Homo sapiens WD repeat, SAM and U-box domain-containing protein 1 (WDSUB1)

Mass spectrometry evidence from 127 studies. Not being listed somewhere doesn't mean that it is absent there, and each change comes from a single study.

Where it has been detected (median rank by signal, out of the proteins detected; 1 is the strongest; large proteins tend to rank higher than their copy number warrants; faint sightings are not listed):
- LGG275 astrocytoma cells — no. 1600 of 5300 (1 study)
- colon cancer cells — no. 1800 of 6100 (1 study)
- 2-cell embryo — no. 2100 of 6100 (1 study)
- germinal vesicle oocytes — no. 2300 of 6000 (1 study)
- foreskin fibroblasts — no. 2900 of 7200 (1 study)
- THP-1 macrophages — no. 2700 of 6300 (2 studies, 1100 to 4300)
- RKO cells — no. 3200 of 6600 (2 studies, 2600 to 3800)
- SNU-C5 cells (Homo sapiens with Escherichia coli) — no. 3900 of 9100 (1 study)
- cerebral organoids — no. 3200 of 6100 (1 study)
- A549 cells — no. 3700 of 7900 (3 studies, 2600 to 4800)
- SNU-C5 cells — no. 3700 of 8000 (1 study)
- melanoma — no. 3600 of 7300 (1 study)
- Kasumi-1 cells — no. 2700 of 4200 (1 study)
- mesangial cells — no. 3500 of 6800 (1 study)
- SUM159PT cells — no. 3600 of 7200 (1 study)
- OCI-Ly1 cells — no. 3800 of 7900 (1 study)
- KM12L4a cells — no. 3200 of 5600 (1 study)
- embryoid bodies — no. 3600 of 7200 (1 study)
- HFFF-TERT fibroblasts (Homo sapiens with Vaccinia virus) — no. 3900 of 7200 (1 study)
- HepG2 cells — no. 3400 of 5300 (3 studies, 3000 to 4700)
- A673 cells — no. 3700 of 6300 (1 study)
- K562 cells — no. 4100 of 7500 (6 studies, 3100 to 5500)
- DAOY cells — no. 4000 of 7000 (1 study)
- MM.1S cells — no. 4000 of 6900 (4 studies, 3400 to 4700)
- SK-MEL-28 cells — no. 5000 of 11000 (1 study)
- LNCaP cells — no. 3800 of 6300 (1 study)
- BT-549 cells — no. 4200 of 7500 (1 study)
- mobilized peripheral blood CD34+ cells — no. 4500 of 8300 (1 study)
- microglia — no. 4200 of 7200 (1 study)
- Caco-2 cells — no. 4200 of 7400 (1 study)
- embryonic stem cells — no. 4500 of 8100 (2 studies, 4300 to 4600)
- MEL202 R625G-DEG cells — no. 4400 of 7900 (1 study)
- synovial membrane — no. 4200 of 7000 (1 study)
- choroid plexus organoids — no. 4000 of 6300 (1 study)
- HEK293T cells — no. 4500 of 8000 (6 studies, 3900 to 4900)
- SW620 cells — no. 4500 of 7900 (1 study)
- Caco-2 cells (Homo sapiens with Severe acute respiratory syndrome coronavirus 2) — no. 4300 of 7400 (1 study)
- Jurkat cells — no. 4300 of 7300 (2 studies, 3900 to 4700)
- LS180 cells — no. 5300 of 11000 (1 study)
- Hs 578T cells — no. 3800 of 5500 (1 study)
- COR-L24 cells — no. 4700 of 8500 (1 study)
- fibroblasts (Homo sapiens with human cytomegalovirus) — no. 4200 of 6600 (1 study)
- leukemic stem/progenitor cells — no. 4500 of 7800 (1 study)
- THP-1 macrophages (Homo sapiens with Vaccinia virus) — no. 4400 of 7200 (1 study)
- kidney tubulointerstitium — no. 4300 of 6800 (1 study)
- giant cell tumor of bone cells — no. 4400 of 7000 (1 study)
- fibroblasts — no. 4500 of 7300 (1 study)
- iPSC-derived retinal pigment epithelium — no. 4600 of 7600 (1 study)
- HAP1 cells — no. 4900 of 8300 (2 studies, 4300 to 5400)
- fibroblasts (Homo sapiens with Murine respirovirus) — no. 4600 of 7300 (1 study)
- Calu-3 cells — no. 4600 of 7400 (2 studies, 4100 to 5100)
- white matter — no. 4500 of 6900 (1 study)
- H1299 cells — no. 4700 of 7500 (2 studies, 4600 to 4800)
- iPSC-derived neurons — no. 4900 of 8200 (2 studies, 4300 to 5600)
- GSC456 glioblastoma stem cells — no. 4500 of 7000 (1 study)
- osteoblasts — no. 4600 of 7100 (1 study)
- Calu-3 cells (Homo sapiens with Severe acute respiratory syndrome coronavirus 2) — no. 4700 of 7500 (2 studies, 4600 to 4800)
- NALM-6 cells — no. 4900 of 8100 (1 study)
- retinal pigment epithelium — no. 4600 of 7100 (1 study)
- osteosarcoma cells — no. 4600 of 7100 (1 study)
- OV81.2 cells — no. 4700 of 7200 (1 study)
- HMC3 cells — no. 5000 of 8200 (1 study)
- U1 cells (Homo sapiens with Human immunodeficiency virus 1) — no. 4400 of 6400 (1 study)
- NCI-H1568 cells — no. 4700 of 7200 (1 study)
- A-498 cells — no. 4800 of 7400 (1 study)
- LM2 cells — no. 4700 of 7100 (1 study)
- lymphoma cell lines — no. 5400 of 9100 (1 study)
- hTERT RPE-1 cells — no. 5000 of 7800 (2 studies, 4300 to 5700)
- HEK293 cells — no. 5200 of 8200 (9 studies, middle half 4000 to 5400)
- KCNR cells — no. 5300 of 8700 (1 study)
- induced pluripotent stem cells — no. 4900 of 7300 (3 studies, 3600 to 5500)
- MAST109 cells — no. 5400 of 8700 (1 study)
- renal proximal tubular epithelial cells — no. 5000 of 7500 (1 study)
- Mast97 cells — no. 5400 of 8700 (1 study)
- SW480 cells — no. 5300 of 8200 (2 studies, 4800 to 5700)
- WM239A cells — no. 4900 of 7100 (1 study)
- KBM-7 cells — no. 5100 of 7500 (1 study)
- renal proximal tubular epithelial cells (Homo sapiens with BK polyomavirus) — no. 5100 of 7500 (1 study)
- 1321N1 cells — no. 6200 of 11000 (1 study)
- mammary xenograft tumor (Homo sapiens with Mus musculus) — no. 5400 of 8100 (1 study)
- Merkel cell carcinoma xenograft tumor (Homo sapiens with Mus musculus) — no. 6200 of 11000 (1 study)
- PANC-1 cells — no. 5500 of 8200 (2 studies, 5100 to 5800)
- HCT116 cells — no. 5700 of 9000 (3 studies, 4100 to 6800)
- lung — no. 6100 of 9800 (2 studies, 5500 to 6600)
- BT-20 cells — no. 5500 of 8100 (1 study)
- MDA-MB-231 cells — no. 5900 of 9300 (3 studies, 3600 to 6100)
- HT-29 cells — no. 5500 of 8000 (2 studies, 4700 to 6300)
- SK-MEL-2 cells — no. 5600 of 8000 (1 study)
- Flp-In T-REx 293 cells — no. 5700 of 8300 (1 study)
- T-REx-293 cells — no. 6000 of 8900 (1 study)
- MDA-MB-468 cells — no. 6600 of 11000 (1 study)
- trophectoderm-like cells — no. 5900 of 8600 (1 study)
- SH-SY5Y cells — no. 6400 of 9400 (1 study)
- NCI-H660 cells — no. 6500 of 9500 (1 study)

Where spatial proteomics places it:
- cytosol — U2OS cells, NCI-H2009 cells, HEK293 cells

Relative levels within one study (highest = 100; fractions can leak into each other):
- SUM149PT cells 100, HCC1419 cells 86, CAL-51 cells 82, BT-20 cells 79, down to HCC38 cells 44
- COG-LL-394h cells 100, Kasumi-2 cells 74, COG-LL-402h cells 66, 380 cells 65, down to P12-ICHIKAWA cells 18

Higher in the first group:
- gefitinib (48 h) vs untreated, both with control siRNA, in human A431 epidermoid carcinoma cells: 1.3-fold (n=3)
- osteogenic induction for 14 days vs growth medium (day 0), control shRNA cells, in human ASC/TERT1 adipose-derived mesenchymal stem cells carrying a control shRNA vector: quantified only in shCtrl day 14 (n=3)
- SARS-CoV-2 infection (24 h) vs mock, in human Calu-3 cells: 1.4-fold (n=3)
- cortical organoids (IDMA medium) vs undifferentiated iPSCs, in 10-week cortical organoids differentiated from human induced pluripotent stem cells vs human induced pluripotent stem cells (UCLiOO017-A-1 line): quantified only in IDMA organoid (n=3)
- cortical organoids (BrainPhys medium) vs undifferentiated iPSCs, in 10-week cortical organoids differentiated from human induced pluripotent stem cells vs human induced pluripotent stem cells (UCLiOO017-A-1 line): quantified only in BrainPhys organoid (n=3)
- embryoid body differentiation vs undifferentiated stem cells, in embryoid bodies differentiated from human HS980 embryonic stem cells vs human HS980 embryonic stem cells: 1.4-fold (n=3)
- day 4 vs day 0 of neuronal differentiation, in H9 human embryonic stem cells differentiating into induced neurons by NGN2 induction: 1.4-fold (n=2)
- day 21 of neuronal differentiation vs undifferentiated iPSCs, in human KOLF2.1J iPSCs differentiated into neurons in culture: 1.9-fold (n=5)
- day 28 of neuronal differentiation vs undifferentiated iPSCs, in human KOLF2.1J iPSCs differentiated into neurons in culture: 2.1-fold (n=5)
- co-culture with neural progenitor cells vs spheroids alone, in human MCF-7 breast cancer cells FACS-sorted from 3D spheroids: 1.3-fold (n=4)
- hydroxychloroquine vs water control, in human MIA PaCa-2 pancreatic cancer cells: quantified only in HCQ (n=3)
- RMC-7977 (168 h) vs DMSO, in human PANC-1 pancreatic cancer cells: 1.6-fold (n=3)
- 10 µM TBBPA vs DMSO (8 days), in in vitro differentiated human SGBS adipocytes: 1.8-fold (n=4)
- 10 µM TCBPA vs DMSO (8 days), in in vitro differentiated human SGBS adipocytes: 1.5-fold (n=4)

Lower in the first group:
- EBV infection (4 days) vs uninfected, in primary B cells isolated from human peripheral blood and cultured: 1.7-fold (n=3)
- EBV infection (7 days) vs uninfected, in primary B cells isolated from human peripheral blood and cultured: 1.6-fold (n=3)
- EBV infection (14 days) vs uninfected, in primary B cells isolated from human peripheral blood and cultured: 1.7-fold (n=3)
- EBV infection (28 days) vs uninfected, in primary B cells isolated from human peripheral blood and cultured: 1.7-fold (n=3)
- polychromatophilic stage vs late basophilic stage, in FACS-sorted erythroid cells from in vitro differentiation of human CD34+ hematopoietic stem and progenitor cells: 3.1-fold (n=4)
- CB039 (24 h) vs DMSO, in human HCT-116 colon cancer cells: 1.9-fold (n=4)
- CB093 (24 h) vs DMSO, in human HCT-116 colon cancer cells: 1.5-fold (n=4)
- DMAG-17 (3 days) vs untreated, in proliferative early-passage human IMR90 lung fibroblasts: 1.9-fold (n=3)
- iPSC 201B7 vs parental dermal fibroblasts, in human induced pluripotent stem cells 201B7 vs human dermal fibroblasts HDF1388 in culture: 1.8-fold (n=3)
- 500 nM brequinar (7 days) vs DMSO, in human PaTu-8902 pancreatic cancer cells: 1.4-fold (n=3)
- JNJ-64619178 plus indisulam (96 h) vs DMSO, in human PSN1 pancreatic cancer cells: 1.8-fold (n=8)
- palbociclib alone (enlarged) vs palbociclib plus Torin1 for 6 days, in human RPE1 cells arrested in G1 with palbociclib: 1.3-fold (n=3)
- temozolomide for 21 days vs untreated, in human U251 glioblastoma cells under continuous temozolomide treatment: 1.7-fold (n=5)

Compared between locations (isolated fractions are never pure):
- nucleus vs cytosol, resting cells, in Homo sapiens CD4+ T cells: 6.8-fold lower (n=3)
- membrane/organelle fraction vs cytosol, resting cells, in Homo sapiens CD4+ T cells: 3.8-fold lower (n=3)
- fibroblasts vs iPSCs, in Homo sapiens: 1.5-fold higher (n=3)
- foreskin fibroblasts vs H9 embryonic stem cells, in Homo sapiens: 1.3-fold higher (n=3)